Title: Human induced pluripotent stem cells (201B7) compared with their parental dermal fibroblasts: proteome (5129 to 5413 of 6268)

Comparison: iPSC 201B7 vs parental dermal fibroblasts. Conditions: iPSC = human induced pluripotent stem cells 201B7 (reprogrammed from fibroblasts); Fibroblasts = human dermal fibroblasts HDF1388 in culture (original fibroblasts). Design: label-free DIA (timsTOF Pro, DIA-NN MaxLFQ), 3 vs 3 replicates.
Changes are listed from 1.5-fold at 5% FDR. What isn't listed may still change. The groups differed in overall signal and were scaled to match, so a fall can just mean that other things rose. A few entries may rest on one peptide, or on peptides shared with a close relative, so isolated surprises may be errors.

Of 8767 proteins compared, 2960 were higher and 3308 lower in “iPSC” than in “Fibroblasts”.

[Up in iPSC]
gene	accession	description	factor
SEPTIN6	Q14141	Septin-6	1.9x
DHX15	O43143	ATP-dependent RNA helicase DHX15	1.9x
RALGAPB	Q86X10	Ral GTPase-activating protein subunit beta	1.9x
UNC119	Q13432	Protein unc-119 homolog A	1.9x
PHF14	O94880	PHD finger protein 14	1.9x
FKBP3	Q00688	Peptidyl-prolyl cis-trans isomerase FKBP3	1.9x
BOD1L1	Q8NFC6	Biorientation of chromosomes in cell division protein 1-like 1	1.9x
MEA1	Q16626	Male-enhanced antigen 1	1.9x
ZNF362	Q5T0B9	Zinc finger protein 362	1.9x
MCTS1	Q9ULC4	Malignant T-cell-amplified sequence 1	1.9x
HIGD1A	Q9Y241	HIG1 domain family member 1A, mitochondrial	1.8x
MRM3	Q9HC36	rRNA methyltransferase 3, mitochondrial	1.8x
PRPS2	P11908	Ribose-phosphate pyrophosphokinase 2	1.8x
DCAF7	P61962	DDB1- and CUL4-associated factor 7	1.8x
HDAC1	Q13547	Histone deacetylase 1	1.8x
CRKL	P46109	Crk-like protein	1.8x
IGF2BP2	Q9Y6M1	Insulin-like growth factor 2 mRNA-binding protein 2	1.8x
ROR1	Q01973	Inactive tyrosine-protein kinase transmembrane receptor ROR1	1.8x
CIR1	Q86X95	Corepressor interacting with RBPJ 1	1.8x
CHMP7	Q8WUX9	Charged multivesicular body protein 7	1.8x
CDS2	O95674	Phosphatidate cytidylyltransferase 2	1.8x
MAP2	P11137	Microtubule-associated protein 2	1.8x
VEZT	Q9HBM0	Vezatin	1.8x
SNRPA	P09012	U1 small nuclear ribonucleoprotein A	1.8x
EARS2	Q5JPH6	Nondiscriminating glutamyl-tRNA synthetase EARS2, mitochondrial	1.8x
NCKIPSD	Q9NZQ3	NCK-interacting protein with SH3 domain	1.8x
RIOX1	Q9H6W3	Ribosomal oxygenase 1	1.8x
PPP1R10	Q96QC0	Serine/threonine-protein phosphatase 1 regulatory subunit 10	1.8x
PUS3	Q9BZE2	tRNA pseudouridine(38/39) synthase	1.8x
TOX4	O94842	TOX high mobility group box family member 4	1.8x
HSCB	Q8IWL3	Iron-sulfur cluster co-chaperone protein HscB	1.8x
INSR	P06213	Insulin receptor	1.8x
SLC4A1AP	Q9BWU0	Kanadaptin	1.8x
SARNP	P82979	SAP domain-containing ribonucleoprotein	1.8x
CNDP2	Q96KP4	Cytosolic non-specific dipeptidase	1.8x
NUFIP2	Q7Z417	FMR1-interacting protein NUFIP2	1.8x
TRAPPC3	O43617	Trafficking protein particle complex subunit 3	1.8x
YME1L1	Q96TA2	ATP-dependent zinc metalloprotease YME1L1	1.8x
PHAX	Q9H814	Phosphorylated adapter RNA export protein	1.8x
NKRF	O15226	NF-kappa-B-repressing factor	1.8x
ASB3	Q9Y575	Ankyrin repeat and SOCS box protein 3	1.8x
UXS1	Q8NBZ7	UDP-glucuronic acid decarboxylase 1	1.8x
STYX	Q8WUJ0	Serine/threonine/tyrosine-interacting protein	1.8x
HIRA	P54198	Protein HIRA	1.8x
PPP1R8	Q12972	Nuclear inhibitor of protein phosphatase 1	1.8x
SETMAR	Q53H47	Histone-lysine N-methyltransferase SETMAR	1.8x
CISD2	Q8N5K1	CDGSH iron-sulfur domain-containing protein 2	1.8x
RBM12	Q9NTZ6	RNA-binding protein 12	1.8x
HNRNPC	P07910	Heterogeneous nuclear ribonucleoproteins C1/C2	1.8x
DDX6	P26196	Probable ATP-dependent RNA helicase DDX6	1.8x
SCARB1	Q8WTV0	Scavenger receptor class B member 1	1.8x
YLPM1	P49750	YLP motif-containing protein 1	1.8x
NME7	Q9Y5B8	Nucleoside diphosphate kinase homolog 7	1.8x
RAN	P62826	GTP-binding nuclear protein Ran	1.8x
MRPL3	P09001	Large ribosomal subunit protein uL3m	1.8x
NHP2	Q9NX24	H/ACA ribonucleoprotein complex subunit 2	1.8x
ACAD10	Q6JQN1	Acyl-CoA dehydrogenase family member 10	1.8x
CCNT1	O60563	Cyclin-T1	1.8x
BUD23	O43709	18S rRNA (guanine-N(7))-methyltransferase	1.8x
GOSR1	O95249	Golgi SNAP receptor complex member 1	1.8x
CMAS	Q8NFW8	N-acylneuraminate cytidylyltransferase	1.8x
HNRNPUL1	Q9BUJ2	Heterogeneous nuclear ribonucleoprotein U-like protein 1	1.8x
IDI1	Q13907	Isopentenyl-diphosphate Delta-isomerase 1	1.8x
BRIX1	Q8TDN6	Ribosome biogenesis protein BRX1 homolog	1.8x
MRPL24	Q96A35	Large ribosomal subunit protein uL24m	1.8x
SAE1	Q9UBE0	SUMO-activating enzyme subunit 1	1.8x
MRPL34	Q9BQ48	Large ribosomal subunit protein bL34m	1.8x
KMT2A	Q03164	Histone-lysine N-methyltransferase 2A	1.8x
MRPL18	Q9H0U6	Large ribosomal subunit protein uL18m	1.8x
RELB	Q01201	Transcription factor RelB	1.8x
EIF4A1	P60842	Eukaryotic initiation factor 4A-I	1.8x
SRBD1	Q8N5C6	S1 RNA-binding domain-containing protein 1	1.8x
NUP43	Q8NFH3	Nucleoporin Nup43	1.8x
KLF12	Q9Y4X4	Krueppel-like factor 12	1.8x
PRPF19	Q9UMS4	Pre-mRNA-processing factor 19	1.8x
GPCPD1	Q9NPB8	Glycerophosphocholine phosphodiesterase GPCPD1	1.8x
EIF4B	P23588	Eukaryotic translation initiation factor 4B	1.8x
PPIL4	Q8WUA2	Peptidyl-prolyl cis-trans isomerase-like 4	1.8x
LAS1L	Q9Y4W2	Ribosomal biogenesis protein LAS1L	1.8x
GGA2	Q9UJY4	ADP-ribosylation factor-binding protein GGA2	1.8x
NUP42	O15504	Nucleoporin NUP42	1.8x
APEH	P13798	Acylamino-acid-releasing enzyme	1.8x
GPATCH8	Q9UKJ3	G patch domain-containing protein 8	1.8x
LIN7A	O14910	Protein lin-7 homolog A	1.8x
ERH	P84090	Enhancer of rudimentary homolog	1.8x
EIF1AD	Q8N9N8	Probable RNA-binding protein EIF1AD	1.8x
LEO1	Q8WVC0	RNA polymerase-associated protein LEO1	1.8x
NCOA2	Q15596	Nuclear receptor coactivator 2	1.8x
SNU13	P55769	NHP2-like protein 1	1.8x
PYCR1	P32322	Pyrroline-5-carboxylate reductase 1, mitochondrial	1.8x
METTL1	Q9UBP6	tRNA (guanine-N(7)-)-methyltransferase	1.8x
DNAJC11	Q9NVH1	DnaJ homolog subfamily C member 11	1.8x
MRPL44	Q9H9J2	Large ribosomal subunit protein mL44	1.8x
SUGP1	Q8IWZ8	SURP and G-patch domain-containing protein 1	1.8x
GGT1	P19440	Glutathione hydrolase 1 proenzyme	1.8x
ATG16L1	Q676U5	Autophagy-related protein 16-1	1.8x
NOP58	Q9Y2X3	Nucleolar protein 58	1.8x
CARMIL1	Q5VZK9	F-actin-uncapping protein LRRC16A	1.8x
MRPL4	Q9BYD3	Large ribosomal subunit protein uL4m	1.8x
G3BP1	Q13283	Ras GTPase-activating protein-binding protein 1	1.8x
SART3	Q15020	Spliceosome associated factor 3, U4/U6 recycling protein	1.8x
PGD	P52209	6-phosphogluconate dehydrogenase, decarboxylating	1.8x
PDF	Q9HBH1	Peptide deformylase, mitochondrial	1.8x
CCDC51	Q96ER9	Mitochondrial potassium channel	1.8x
GOT2	P00505	Aspartate aminotransferase, mitochondrial	1.8x
WWC3	Q9ULE0	Protein WWC3	1.8x
PSMC3	P17980	26S proteasome regulatory subunit 6A	1.8x
RPS19BP1	Q86WX3	Active regulator of SIRT1	1.8x
INTS10	Q9NVR2	Integrator complex subunit 10	1.8x
CRNKL1	Q9BZJ0	Crooked neck-like protein 1	1.8x
EML4	Q9HC35	Echinoderm microtubule-associated protein-like 4	1.8x
DEK	P35659	Protein DEK	1.8x
NKIRAS2	Q9NYR9	NF-kappa-B inhibitor-interacting Ras-like protein 2	1.8x
LRRC40	Q9H9A6	Leucine-rich repeat-containing protein 40	1.8x
RPS3	P23396	Small ribosomal subunit protein uS3	1.8x
UBIAD1	Q9Y5Z9	UbiA prenyltransferase domain-containing protein 1	1.8x
RAMAC	Q9BTL3	RNA guanine-N7 methyltransferase activating subunit	1.8x
MRPS2	Q9Y399	Small ribosomal subunit protein uS2m	1.8x
HOOK2	Q96ED9	Protein Hook homolog 2	1.8x
KIAA1549	Q9HCM3	UPF0606 protein KIAA1549	1.8x
USP32	Q8NFA0	Ubiquitin carboxyl-terminal hydrolase 32	1.8x
RPL4	P36578	Large ribosomal subunit protein uL4	1.8x
VPS13A	Q96RL7	Intermembrane lipid transfer protein VPS13A	1.8x
DTD1	Q8TEA8	D-aminoacyl-tRNA deacylase 1	1.8x
SLC25A12	O75746	Electrogenic aspartate/glutamate antiporter SLC25A12, mitochondrial	1.8x
NAA50	Q9GZZ1	N-alpha-acetyltransferase 50	1.8x
CYB5B	O43169	Cytochrome b5 type B	1.8x
TMED10	P49755	Transmembrane emp24 domain-containing protein 10	1.8x
HDHD5	Q9BXW7	Haloacid dehalogenase-like hydrolase domain-containing 5	1.8x
HSPA9	P38646	Stress-70 protein, mitochondrial	1.8x
LAMB1	P07942	Laminin subunit beta-1	1.8x
FAIM	Q9NVQ4	Fas apoptotic inhibitory molecule 1	1.8x
STRN4	Q9NRL3	Striatin-4	1.8x
NELFB	Q8WX92	Negative elongation factor B	1.7x
DESI2	Q9BSY9	Deubiquitinase DESI2	1.7x
NEK3	P51956	Serine/threonine-protein kinase Nek3	1.7x
UBE2A	P49459	Ubiquitin-conjugating enzyme E2 A	1.7x
MTERF4	Q7Z6M4	Transcription termination factor 4, mitochondrial	1.7x
KMT2D	O14686	Histone-lysine N-methyltransferase 2D	1.7x
PPP4C	P60510	Serine/threonine-protein phosphatase 4 catalytic subunit	1.7x
POLR1C	O15160	DNA-directed RNA polymerases I and III subunit RPAC1	1.7x
MALSU1	Q96EH3	Mitochondrial assembly of ribosomal large subunit protein 1	1.7x

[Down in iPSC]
gene	accession	description	factor
LRRC8E	Q6NSJ5	Volume-regulated anion channel subunit LRRC8E	2x
AP1M1	Q9BXS5	AP-1 complex subunit mu-1	2x
FCHSD2	O94868	F-BAR and double SH3 domains protein 2	2x
MAP4	P27816	Microtubule-associated protein 4	2x
AAMDC	Q9H7C9	Mth938 domain-containing protein	2x
CDC42BPA	Q5VT25	Serine/threonine-protein kinase MRCK alpha	2x
MBLAC2	Q68D91	Acyl-coenzyme A thioesterase MBLAC2	2x
AGAP3	Q96P47	Arf-GAP with GTPase, ANK repeat and PH domain-containing protein 3	2x
ETFB	P38117	Electron transfer flavoprotein subunit beta	2x
ACTR1A	P61163	Alpha-centractin	2x
SDC4	P31431	Syndecan-4	2x
MFF	Q9GZY8	Mitochondrial fission factor	2x
AP2A1	O95782	AP-2 complex subunit alpha-1	2x
VPS29	Q9UBQ0	Vacuolar protein sorting-associated protein 29	2x
CDIPT	O14735	CDP-diacylglycerol--inositol 3-phosphatidyltransferase	2x
DCBLD2	Q96PD2	Discoidin, CUB and LCCL domain-containing protein 2	2x
RAB12	Q6IQ22	Ras-related protein Rab-12	2x
CLIC1	O00299	Chloride intracellular channel protein 1	2x
CD58	P19256	Lymphocyte function-associated antigen 3	2x
PHACTR2	O75167	Phosphatase and actin regulator 2	2x
DENND2B	P78524	DENN domain-containing protein 2B	2x
SLC43A3	Q8NBI5	Equilibrative nucleobase transporter 1	2x
BMPR1A	P36894	Bone morphogenetic protein receptor type-1A	2x
OXR1	Q8N573	Oxidation resistance protein 1	2x
C7orf25	Q9BPX7	UPF0415 protein C7orf25	2x
TMEM165	Q9HC07	Putative divalent cation/proton antiporter TMEM165	2x
SNX6	Q9UNH7	Sorting nexin-6	2x
ANKFY1	Q9P2R3	Rabankyrin-5	2x
RHBDD1	Q8TEB9	Rhomboid-related protein 4	2x
RLIG1	Q8N999	RNA ligase 1	2x
COX8A	P10176	Cytochrome c oxidase subunit 8A, mitochondrial	2x
WDR45	Q9Y484	WD repeat domain phosphoinositide-interacting protein 4	2x
RPL5	P46777	Large ribosomal subunit protein uL18	2x
AKT2	P31751	RAC-beta serine/threonine-protein kinase	2x
SURF4	O15260	Surfeit locus protein 4	2x
IQSEC1	Q6DN90	IQ motif and SEC7 domain-containing protein 1	2x
RAB17	Q9H0T7	Ras-related protein Rab-17	2x
TRIP6	Q15654	Thyroid receptor-interacting protein 6	2x
TUBGCP6	Q96RT7	Gamma-tubulin complex component 6	2x
SRSF4	Q08170	Serine/arginine-rich splicing factor 4	2x
KGD4	P82909	Alpha-ketoglutarate dehydrogenase component 4	2x
ZNF101	Q8IZC7	Zinc finger protein 101	2x
HMGN2	P05204	Non-histone chromosomal protein HMG-17	2x
ADI1	Q9BV57	Acireductone dioxygenase	2x
PEPD	P12955	Xaa-Pro dipeptidase	2x
BCAS3	Q9H6U6	BCAS3 microtubule associated cell migration factor	2x
SEC14L4	Q9UDX3	SEC14-like protein 4	2x
NUDT8	Q8WV74	Mitochondrial coenzyme A diphosphatase NUDT8	2x
CFAP410	O43822	Cilia- and flagella-associated protein 410	2x
SAR1A	Q9NR31	Small COPII coat GTPase SAR1A	2x
GOLT1B	Q9Y3E0	Vesicle transport protein GOT1B	2x
NCDN	Q9UBB6	Neurochondrin	2x
USP47	Q96K76	Ubiquitin carboxyl-terminal hydrolase 47	2x
GSTA4	O15217	Glutathione S-transferase A4	2x
ATP13A3	Q9H7F0	Polyamine-transporting ATPase 13A3	2x
PRADC1	Q9BSG0	Protease-associated domain-containing protein 1	2x
TUBB2A	Q13885	Tubulin beta-2A chain	2x
COX7B	P24311	Cytochrome c oxidase subunit 7B, mitochondrial	2x
CDK4	P11802	Cyclin-dependent kinase 4	2x
SBF2	Q86WG5	Myotubularin-related protein 13	2x
PRORP	O15091	Mitochondrial ribonuclease P catalytic subunit	2x
NDRG3	Q9UGV2	Protein NDRG3	2x
C6orf120	Q7Z4R8	UPF0669 protein C6orf120	2x
NME2	P22392	Nucleoside diphosphate kinase B	2x
PTAR1	Q7Z6K3	Protein prenyltransferase alpha subunit repeat-containing protein 1	2x
CDK17	Q00537	Cyclin-dependent kinase 17	2x
SAMD9	Q5K651	Sterile alpha motif domain-containing protein 9	2x
MTMR6	Q9Y217	Phosphatidylinositol-3,5-bisphosphate 3-phosphatase MTMR6	2x
TTC28	Q96AY4	Tetratricopeptide repeat protein 28	2x
ZNF114	Q8NC26	Zinc finger protein 114	2x
ACVR1	Q04771	Activin receptor type-1	1.9x
ABCF2	Q9UG63	ATP-binding cassette sub-family F member 2	1.9x
LRRC57	Q8N9N7	Leucine-rich repeat-containing protein 57	1.9x
PLEKHF2	Q9H8W4	Pleckstrin homology domain-containing family F member 2	1.9x
COMMD6	Q7Z4G1	COMM domain-containing protein 6	1.9x
PFKL	P17858	ATP-dependent 6-phosphofructokinase, liver type	1.9x
CYBC1	Q9BQA9	Cytochrome b-245 chaperone 1	1.9x
SLC25A25	Q6KCM7	Mitochondrial adenyl nucleotide antiporter SLC25A25	1.9x
UNKL	Q9H9P5	Putative E3 ubiquitin-protein ligase UNKL	1.9x
SNAP29	O95721	Synaptosomal-associated protein 29	1.9x
PKD2	Q13563	Polycystin-2	1.9x
TACC2	O95359	Transforming acidic coiled-coil-containing protein 2	1.9x
TULP3	O75386	Tubby-related protein 3	1.9x
FHOD1	Q9Y613	FH1/FH2 domain-containing protein 1	1.9x
NPLOC4	Q8TAT6	Nuclear protein localization protein 4 homolog	1.9x
USP35	Q9P2H5	Ubiquitin carboxyl-terminal hydrolase 35	1.9x
FAM234A	Q9H0X4	Protein FAM234A	1.9x
GALK1	P51570	Galactokinase	1.9x
SLIT2	O94813	Slit homolog 2 protein	1.9x
OXCT1	P55809	Succinyl-CoA:3-ketoacid coenzyme A transferase 1, mitochondrial	1.9x
NCKAP1	Q9Y2A7	Nck-associated protein 1	1.9x
COPRS	Q9NQ92	Coordinator of PRMT5 and differentiation stimulator	1.9x
PRKAB2	O43741	5'-AMP-activated protein kinase subunit beta-2	1.9x
NCS1	P62166	Neuronal calcium sensor 1	1.9x
DLG1	Q12959	Disks large homolog 1	1.9x
SLC25A24	Q6NUK1	Mitochondrial adenyl nucleotide antiporter SLC25A24	1.9x
DAD1	P61803	Dolichyl-diphosphooligosaccharide--protein glycosyltransferase subunit DAD1	1.9x
PFN1	P07737	Profilin-1	1.9x
LZIC	Q8WZA0	Protein LZIC	1.9x
CEP55	Q53EZ4	Centrosomal protein of 55 kDa	1.9x
DYNC1LI2	O43237	Cytoplasmic dynein 1 light intermediate chain 2	1.9x
ENOSF1	Q7L5Y1	Mitochondrial enolase superfamily member 1	1.9x
NPEPL1	Q8NDH3	Probable aminopeptidase NPEPL1	1.9x
RNPEP	Q9H4A4	Aminopeptidase B	1.9x
MGST3	O14880	Glutathione S-transferase 3, mitochondrial	1.9x
ERCC4	Q92889	DNA repair endonuclease XPF	1.9x
NOVA1	P51513	RNA-binding protein Nova-1	1.9x
ERGIC3	Q9Y282	Endoplasmic reticulum-Golgi intermediate compartment protein 3	1.9x
TMF1	P82094	TATA element modulatory factor	1.9x
ACAP2	Q15057	Arf-GAP with coiled-coil, ANK repeat and PH domain-containing protein 2	1.9x
IGDCC4	Q8TDY8	Immunoglobulin superfamily DCC subclass member 4	1.9x
TXLNA	P40222	Alpha-taxilin	1.9x
SNX19	Q92543	Sorting nexin-19	1.9x
ADAM15	Q13444	Disintegrin and metalloproteinase domain-containing protein 15	1.9x
MON1B	Q7L1V2	Vacuolar fusion protein MON1 homolog B	1.9x
TMEM17	Q86X19	Transmembrane protein 17	1.9x
GAPDH	P04406	Glyceraldehyde-3-phosphate dehydrogenase	1.9x
SNTA1	Q13424	Alpha-1-syntrophin	1.9x
MTPN	P58546	Myotrophin	1.9x
SCYL1	Q96KG9	N-terminal kinase-like protein	1.9x
EPN2	O95208	Epsin-2	1.9x
ERP44	Q9BS26	Endoplasmic reticulum resident protein 44	1.9x
TRIQK	Q629K1	Triple QxxK/R motif-containing protein	1.9x
NOMO2	Q5JPE7	BOS complex subunit NOMO2	1.9x
ATP1A1	P05023	Sodium/potassium-transporting ATPase subunit alpha-1	1.9x
DENND4C	Q5VZ89	DENN domain-containing protein 4C	1.9x
NAXD	Q8IW45	ATP-dependent (S)-NAD(P)H-hydrate dehydratase	1.9x
CRLF1	O75462	Cytokine receptor-like factor 1	1.9x
SEMA3A	Q14563	Semaphorin-3A	1.9x
CBFB	Q13951	Core-binding factor subunit beta	1.9x
NDUFB9	Q9Y6M9	NADH dehydrogenase [ubiquinone] 1 beta subcomplex subunit 9	1.9x
SDHA	P31040	Succinate dehydrogenase [ubiquinone] flavoprotein subunit, mitochondrial	1.9x
PACS2	Q86VP3	Phosphofurin acidic cluster sorting protein 2	1.9x
CMC4	P56277	Cx9C motif-containing protein 4	1.9x
NFAT5	O94916	Nuclear factor of activated T-cells 5	1.9x
SLC25A46	Q96AG3	Mitochondrial outer membrane protein SLC25A46	1.9x
CPZ	Q66K79	Carboxypeptidase Z	1.9x
STN1	Q9H668	CST complex subunit STN1	1.9x
PPP1R2	P41236	Protein phosphatase inhibitor 2	1.9x
NDEL1	Q9GZM8	Nuclear distribution protein nudE-like 1	1.9x
MAP2K5	Q13163	Dual specificity mitogen-activated protein kinase kinase 5	1.9x
RAB22A	Q9UL26	Ras-related protein Rab-22A	1.9x
OGDH	Q02218	2-oxoglutarate dehydrogenase complex component E1	1.9x